# ef1b Elongation factor 1-beta, Nitrososphaera viennensis

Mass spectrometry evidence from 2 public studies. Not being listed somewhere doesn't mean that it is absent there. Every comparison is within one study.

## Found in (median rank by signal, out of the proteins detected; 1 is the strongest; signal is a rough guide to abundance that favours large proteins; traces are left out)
* cultured cells | no. 260 of 1100 (2 studies, 95 to 420)

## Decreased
* 0.1 mM vs 2 mM inorganic carbon, with catalase [Nitrososphaera viennensis strain EN76 cultures]: 2.4x (n=9)
* 0 mM vs 0.25 mM inorganic carbon, with pyruvate [Nitrososphaera viennensis strain EN76 cultures]: 1.9x (n=5)